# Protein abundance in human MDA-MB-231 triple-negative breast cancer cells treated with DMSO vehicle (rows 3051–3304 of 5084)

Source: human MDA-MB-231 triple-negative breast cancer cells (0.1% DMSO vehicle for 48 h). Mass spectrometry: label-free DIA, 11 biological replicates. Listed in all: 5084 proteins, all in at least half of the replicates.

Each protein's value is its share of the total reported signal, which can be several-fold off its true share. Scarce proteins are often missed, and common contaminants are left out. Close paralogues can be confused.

Uncharacterized protein KIAA2013 (KIAA2013): 35 ppm; Proliferation marker protein Ki-67 (MKI67): 35 ppm; Probable ATP-dependent RNA helicase DDX41 (DDX41): 35 ppm; BRISC and BRCA1-A complex member 2 (BABAM2): 35 ppm; Regulator of nonsense transcripts 2 (UPF2): 35 ppm; Major facilitator superfamily domain-containing protein 10 (MFSD10): 35 ppm; NAD(P)H oxidoreductase RTN4IP1, mitochondrial (RTN4IP1): 35 ppm, seen in 10 of 11; Dual specificity mitogen-activated protein kinase kinase 4 (MAP2K4): 35 ppm.
Autophagy-related protein 16-1 (ATG16L1): 35 ppm; Lysophospholipase-like protein 1 (LYPLAL1): 35 ppm; Zinc finger protein-like 1 (ZFPL1): 34 ppm; Integrator complex subunit 9 (INTS9): 34 ppm; YTH domain-containing protein 1 (YTHDC1): 34 ppm; Large ribosomal subunit protein mL55 (MRPL55): 34 ppm; Oxysterol-binding protein-related protein 3 (OSBPL3): 34 ppm; Endothelin-converting enzyme 1 (ECE1): 34 ppm.
Stromal cell-derived factor 2-like protein 1 (SDF2L1): 34 ppm; NLR family member X1 (NLRX1): 34 ppm; Arpin (ARPIN): 34 ppm; Lariat debranching enzyme (DBR1): 34 ppm; LIM domain only protein 7 (LMO7): 34 ppm; UV excision repair protein RAD23 homolog A (RAD23A): 34 ppm; Syntaxin-binding protein 1 (STXBP1): 34 ppm; Nucleus accumbens-associated protein 1 (NACC1): 34 ppm.
Retinal rod rhodopsin-sensitive cGMP 3',5'-cyclic phosphodiesterase subunit delta (PDE6D): 34 ppm; Mitogen-activated protein kinase kinase kinase 20 (MAP3K20): 34 ppm; ARF GTPase-activating protein GIT1 (GIT1): 34 ppm; Large ribosomal subunit protein uL10m (MRPL10): 34 ppm; D-glutamate cyclase, mitochondrial (DGLUCY): 34 ppm; Chronophin (PDXP): 34 ppm; Sister chromatid cohesion protein PDS5 homolog B (PDS5B): 34 ppm; Large ribosomal subunit protein mL54 (MRPL54): 34 ppm.
Protein O-glucosyltransferase 1 (POGLUT1): 34 ppm; CWF19-like protein 1 (CWF19L1): 34 ppm; Prenylated Rab acceptor protein 1 (RABAC1): 34 ppm, seen in 10 of 11; RNA-binding protein 12B (RBM12B): 34 ppm; Retrotransposon-derived protein PEG10 (PEG10): 34 ppm; HBS1-like protein (HBS1L): 34 ppm; Protein FAM50A (FAM50A): 34 ppm; E3 ubiquitin-protein ligase HECTD1 (HECTD1): 34 ppm.
Glutamine synthetase (GLUL): 34 ppm; Serine/threonine-protein kinase MARK2 (MARK2): 34 ppm; Ras-related protein Rap-1A (RAP1A): 34 ppm; Large ribosomal subunit protein uL2m (MRPL2): 34 ppm; Mitochondrial-processing peptidase subunit alpha (PMPCA): 34 ppm; Disintegrin and metalloproteinase domain-containing protein 9 (ADAM9): 34 ppm; Heparanase (HPSE): 34 ppm; Deoxyribonuclease TATDN1 (TATDN1): 34 ppm.
E3 ubiquitin-protein ligase BRE1A (RNF20): 34 ppm; Golgi membrane protein 1 (GOLM1): 34 ppm; CD99 antigen (CD99): 34 ppm; Unconventional myosin-Va (MYO5A): 34 ppm, seen in 10 of 11; Guanidinoacetate N-methyltransferase (GAMT): 34 ppm; Phosphopantothenate--cysteine ligase (PPCS): 34 ppm; Golgin subfamily A member 7 (GOLGA7): 34 ppm; Uncharacterized protein C1orf198 (C1orf198): 34 ppm.
Endoplasmic reticulum junction formation protein lunapark (LNPK): 33 ppm; Protein NOXP20 (FAM114A1): 33 ppm; Steroid receptor RNA activator 1 (SRA1): 33 ppm; UPF0488 protein C8orf33 (C8orf33): 33 ppm; PC4 and SFRS1-interacting protein (PSIP1): 33 ppm; SH2/SH3 adapter protein NCK1 (NCK1): 33 ppm; Oxysterol-binding protein-related protein 8 (OSBPL8): 33 ppm; Immunoglobulin-binding protein 1 (IGBP1): 33 ppm.
Sentrin-specific protease 3 (SENP3): 33 ppm; Neurochondrin (NCDN): 33 ppm; DNA polymerase delta subunit 3 (POLD3): 33 ppm; Sperm-associated antigen 7 (SPAG7): 33 ppm; Mitochondrial import inner membrane translocase subunit TIM14 (DNAJC19): 33 ppm; Integrator complex subunit 2 (INTS2): 33 ppm; MAP7 domain-containing protein 3 (MAP7D3): 33 ppm; Evolutionarily conserved signaling intermediate in Toll pathway, mitochondrial (ECSIT): 33 ppm.
Transmembrane protein 179B (TMEM179B): 33 ppm; HEAT repeat-containing protein 3 (HEATR3): 33 ppm; Delta-1-pyrroline-5-carboxylate dehydrogenase, mitochondrial (ALDH4A1): 33 ppm; Lactadherin (MFGE8): 33 ppm; Receptor-type tyrosine-protein phosphatase C (PTPRC): 33 ppm; Iron-sulfur cluster assembly enzyme ISCU (ISCU): 33 ppm; Carnitine O-palmitoyltransferase 2, mitochondrial (CPT2): 33 ppm; Ufm1-specific protease 2 (UFSP2): 33 ppm.
Receptor-type tyrosine-protein phosphatase kappa (PTPRK): 33 ppm; Peptidyl-tRNA hydrolase 2, mitochondrial (PTRH2): 33 ppm; Translation machinery-associated protein 7 (TMA7): 33 ppm; Mucosa-associated lymphoid tissue lymphoma translocation protein 1 (MALT1): 33 ppm; E3 ubiquitin-protein ligase Itchy homolog (ITCH): 33 ppm; Secretory carrier-associated membrane protein 1 (SCAMP1): 33 ppm; Complement C1r subcomponent-like protein (C1RL): 33 ppm; Proline-rich protein PRCC (PRCC): 33 ppm.
Peptidyl-prolyl cis-trans isomerase FKBP14 (FKBP14): 33 ppm; Protein HEXIM1 (HEXIM1): 33 ppm; Leucine-rich repeat protein SHOC-2 (SHOC2): 33 ppm; Cytosolic purine 5'-nucleotidase (NT5C2): 33 ppm; Protein FAM98A (FAM98A): 33 ppm; Ena/VASP-like protein (EVL): 33 ppm; Stromal cell-derived factor 2 (SDF2): 33 ppm; 18S rRNA (guanine-N(7))-methyltransferase (BUD23): 33 ppm.
Proton-coupled zinc antiporter SLC30A9, mitochondrial (SLC30A9): 33 ppm; NF-kappa-B essential modulator (IKBKG): 33 ppm; Origin recognition complex subunit 2 (ORC2): 33 ppm; Protein ITPRID2 (ITPRID2): 33 ppm; Coagulation factor X (F10): 33 ppm; Mitochondrial potassium channel ATP-binding subunit (ABCB8): 33 ppm; Carbonic anhydrase 13 (CA13): 33 ppm, seen in 10 of 11; Sedoheptulokinase (SHPK): 33 ppm.
RAB7A-interacting MON1-CCZ1 complex subunit 1 (RIMOC1): 33 ppm; Mevalonate kinase (MVK): 33 ppm; Phosducin-like protein (PDCL): 33 ppm; Peptidyl-prolyl cis-trans isomerase-like 4 (PPIL4): 33 ppm; Serine protease HTRA2, mitochondrial (HTRA2): 33 ppm; Mapk-regulated corepressor-interacting protein 1 (MCRIP1): 33 ppm; Transmembrane emp24 domain-containing protein 2 (TMED2): 33 ppm; Multivesicular body subunit 12A (MVB12A): 32 ppm.
RAF proto-oncogene serine/threonine-protein kinase (RAF1): 32 ppm; Syntaxin-16 (STX16): 32 ppm; Proteasomal ATPase-associated factor 1 (PAAF1): 32 ppm; SPATS2-like protein (SPATS2L): 32 ppm; Integrator complex subunit 10 (INTS10): 32 ppm; Mitochondrial pyruvate carrier 2 (MPC2): 32 ppm; 3'-5' exoribonuclease 1 (ERI1): 32 ppm; Protein jagunal homolog 1 (JAGN1): 32 ppm.
Nuclear receptor corepressor 2 (NCOR2): 32 ppm; Dipeptidyl peptidase 2 (DPP7): 32 ppm; Quinone oxidoreductase-like protein 1 (CRYZL1): 32 ppm; Ubiquitin-conjugating enzyme E2 A (UBE2A): 32 ppm; Ferrochelatase, mitochondrial (FECH): 32 ppm; RUS family member 1 (RUSF1): 32 ppm; Syntenin-1 (SDCBP): 32 ppm; BRISC complex subunit Abraxas 2 (ABRAXAS2): 32 ppm.
Small ribosomal subunit protein mS33 (MRPS33): 32 ppm; Partner of Y14 and mago (PYM1): 32 ppm; Serine/threonine-protein phosphatase 6 regulatory ankyrin repeat subunit A (ANKRD28): 32 ppm; Tetraspanin-4 (TSPAN4): 32 ppm; Single-stranded DNA-binding protein 2 (SSBP2): 32 ppm, seen in 10 of 11; Very long chain fatty acid elongase 1 (ELOVL1): 32 ppm; Transcription elongation factor A protein-like 4 (TCEAL4): 32 ppm; Aryl hydrocarbon receptor (AHR): 32 ppm.
pre-rRNA 2'-O-ribose RNA methyltransferase FTSJ3 (FTSJ3): 32 ppm; Phosphoenolpyruvate carboxykinase [GTP], mitochondrial (PCK2): 32 ppm; EGF-containing fibulin-like extracellular matrix protein 1 (EFEMP1): 32 ppm; NADH dehydrogenase [ubiquinone] 1 alpha subcomplex subunit 7 (NDUFA7): 32 ppm; Dephospho-CoA kinase domain-containing protein (DCAKD): 32 ppm; Brefeldin A-inhibited guanine nucleotide-exchange protein 2 (ARFGEF2): 32 ppm; Protein PRRC2A (PRRC2A): 32 ppm; Chromodomain-helicase-DNA-binding protein 1-like (CHD1L): 32 ppm.
Programmed cell death protein 2-like (PDCD2L): 32 ppm; Protein phosphatase 1A (PPM1A): 32 ppm; Microtubule-associated protein 1S (MAP1S): 32 ppm; Cdc42 effector protein 1 (CDC42EP1): 32 ppm; Protein kinase C delta type (PRKCD): 32 ppm; RNA polymerase-associated protein LEO1 (LEO1): 32 ppm; ORM1-like protein 2 (ORMDL2/ORMDL1): 32 ppm; 55 kDa erythrocyte membrane protein (MPP1): 31 ppm.
Histone-lysine N-methyltransferase 2C (KMT2C): 31 ppm; Cytochrome b-c1 complex subunit 6, mitochondrial (UQCRH): 31 ppm; Chromodomain-helicase-DNA-binding protein 2 (CHD2): 31 ppm; CCR4-NOT transcription complex subunit 7 (CNOT7): 31 ppm; Vesicle transport protein SEC20 (BNIP1): 31 ppm; Kinesin light chain 2 (KLC2): 31 ppm; Centrosomal protein of 170 kDa (CEP170): 31 ppm; Suppressor of SWI4 1 homolog (PPAN): 31 ppm.
Ferroptosis suppressor protein 1 (AIFM2): 31 ppm; Protein kinase C iota type (PRKCI): 31 ppm; Striatin-3 (STRN3): 31 ppm; Antigen peptide transporter 2 (TAP2): 31 ppm; 4'-phosphopantetheine phosphatase (PANK4): 31 ppm; Polyhomeotic-like protein 2 (PHC2): 31 ppm; Solute carrier family 12 member 2 (SLC12A2): 31 ppm; 1-phosphatidylinositol 4,5-bisphosphate phosphodiesterase gamma-1 (PLCG1): 31 ppm.
Histone H2AX (H2AX): 31 ppm; 28S rRNA (uridine-N(3))-methyltransferase (SPOUT1): 31 ppm; Sterol O-acyltransferase 1 (SOAT1): 31 ppm; Histone deacetylase 7 (HDAC7): 31 ppm; Vesicle transport through interaction with t-SNAREs homolog 1B (VTI1B): 31 ppm; Serine hydroxymethyltransferase, cytosolic (SHMT1): 31 ppm; Upstream-binding protein 1 (UBP1): 31 ppm, seen in 10 of 11; Uncharacterized protein C11orf98 (C11orf98): 31 ppm.
Electron transfer flavoprotein-ubiquinone oxidoreductase, mitochondrial (ETFDH): 31 ppm; DDB1- and CUL4-associated factor 8 (DCAF8): 31 ppm; TRPM8 channel-associated factor 2 (TCAF2): 31 ppm; Collagen alpha-1(XII) chain (COL12A1): 31 ppm; Growth factor receptor-bound protein 10 (GRB10): 31 ppm; Sodium/myo-inositol cotransporter (SLC5A3): 31 ppm; Cytoplasmic tRNA 2-thiolation protein 1 (CTU1): 31 ppm; Condensin-2 complex subunit G2 (NCAPG2): 31 ppm.
Cystathionine gamma-lyase (CTH): 31 ppm; Transmembrane protein 230 (TMEM230): 31 ppm; Lysosomal acid lipase/cholesteryl ester hydrolase (LIPA): 31 ppm; Complex I assembly factor TIMMDC1, mitochondrial (TIMMDC1): 31 ppm; NADH dehydrogenase [ubiquinone] 1 beta subcomplex subunit 7 (NDUFB7): 31 ppm; DDB1- and CUL4-associated factor 6 (DCAF6): 31 ppm, seen in 10 of 11; Large ribosomal subunit protein bL20m (MRPL20): 31 ppm; RNA transcription, translation and transport factor protein (RTRAF): 31 ppm.
Rab-like protein 6 (RABL6): 30 ppm; Deubiquitinase OTUD6B (OTUD6B): 30 ppm; 5'-nucleotidase domain-containing protein 1 (NT5DC1): 30 ppm; ATP-dependent clpX-like chaperone, mitochondrial (CLPX): 30 ppm; von Willebrand factor A domain-containing protein 8 (VWA8): 30 ppm; General transcription and DNA repair factor IIH helicase subunit XPD (ERCC2): 30 ppm; Vesicle-associated membrane protein 3 (VAMP3): 30 ppm; tRNA N(3)-cytidine methyltransferase METTL2A (METTL2A): 30 ppm.
Vesicle transport protein GOT1B (GOLT1B): 30 ppm; WD repeat-containing protein 26 (WDR26): 30 ppm; Anthrax toxin receptor 1 (ANTXR1): 30 ppm; TRIO and F-actin-binding protein (TRIOBP): 30 ppm; Myeloid leukemia factor 2 (MLF2): 30 ppm; Vacuolar-sorting protein SNF8 (SNF8): 30 ppm; Putative hydrolase DDAH2 (DDAH2): 30 ppm; Phospholipid scramblase 1 (PLSCR1): 30 ppm.
Nuclear cap-binding protein subunit 3 (NCBP3): 30 ppm; Vesicle-associated membrane protein 7 (VAMP7): 30 ppm; Septin-8 (SEPTIN8): 30 ppm; Ganglioside-induced differentiation-associated protein 2 (GDAP2): 30 ppm; Polypyrimidine tract-binding protein 3 (PTBP3): 30 ppm; ADP-ribosylation factor GTPase-activating protein 1 (ARFGAP1): 30 ppm; Putative HLA class I histocompatibility antigen, alpha chain H (HLA-H): 30 ppm; Transcription initiation factor IIB (GTF2B): 30 ppm.
Poly(rC)-binding protein 4 (PCBP4): 30 ppm; NADH dehydrogenase [ubiquinone] 1 beta subcomplex subunit 6 (NDUFB6): 30 ppm; Arginase-1 (ARG1): 30 ppm, seen in 8 of 11; Chromosome-associated kinesin KIF4A (KIF4A): 30 ppm; Ubiquitin-like protein ISG15 (ISG15): 30 ppm; Erlin-1 (ERLIN1): 30 ppm; Protein farnesyltransferase subunit beta (FNTB): 30 ppm; SPRY domain-containing protein 7 (SPRYD7): 30 ppm.
NF-kappa-B-repressing factor (NKRF): 30 ppm; Survival motor neuron protein (SMN1): 30 ppm; N-acetyl-D-glucosamine kinase (NAGK): 30 ppm; DNA primase small subunit (PRIM1): 30 ppm; Prenylcysteine oxidase 1-like (PCYOX1L): 30 ppm; Leucine-rich repeat flightless-interacting protein 1 (LRRFIP1): 30 ppm; Pseudouridylate synthase TRUB1 (TRUB1): 30 ppm; Pyruvate dehydrogenase phosphatase regulatory subunit, mitochondrial (PDPR): 30 ppm.
COMM domain-containing protein 4 (COMMD4): 30 ppm; Peptidyl-prolyl cis-trans isomerase-like 3 (PPIL3): 30 ppm; Lysophosphatidylcholine acyltransferase 2 (LPCAT2): 30 ppm; ER membrane protein complex subunit 4 (EMC4): 30 ppm; Lipase maturation factor 2 (LMF2): 29 ppm; SEC14-like protein 1 (SEC14L1): 29 ppm, seen in 10 of 11; Acyl-CoA-binding domain-containing protein 5 (ACBD5): 29 ppm; Armadillo repeat-containing protein 1 (ARMC1): 29 ppm.
Deoxycytidine kinase (DCK): 29 ppm; CTTNBP2 N-terminal-like protein (CTTNBP2NL): 29 ppm; Set1/Ash2 histone methyltransferase complex subunit ASH2 (ASH2L): 29 ppm; Transmembrane protein 101 (TMEM101): 29 ppm; Inactive hydroxysteroid dehydrogenase-like protein 1 (HSDL1): 29 ppm; Nucleolar protein 9 (NOP9): 29 ppm, seen in 10 of 11; E3 ubiquitin-protein ligase ZFP91 (ZFP91): 29 ppm; Transport and Golgi organization protein 1 homolog (MIA3): 29 ppm.
Alpha-adducin (ADD1): 29 ppm; Large ribosomal subunit protein mL40 (MRPL40): 29 ppm; WD repeat-containing protein 48 (WDR48): 29 ppm; Transmembrane protein 106B (TMEM106B): 29 ppm; Thioredoxin-like protein 4A (TXNL4A): 29 ppm; Phosphatidylserine synthase 2 (PTDSS2): 29 ppm.